Homo sapiens cDNA, FLJ94025, highly similar to Homo sapiens tripartite motif-containing 28 (TRIM28), mRNA (B2R8R5)

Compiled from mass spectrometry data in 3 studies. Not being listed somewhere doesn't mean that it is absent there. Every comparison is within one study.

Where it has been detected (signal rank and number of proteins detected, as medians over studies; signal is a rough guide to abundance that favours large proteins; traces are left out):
craniopharyngioma [no. 850 of 5300 (1 study)]
coronary artery smooth muscle cells [no. 770 of 3800 (1 study)]
liver microtissues [no. 880 of 1300 (1 study)]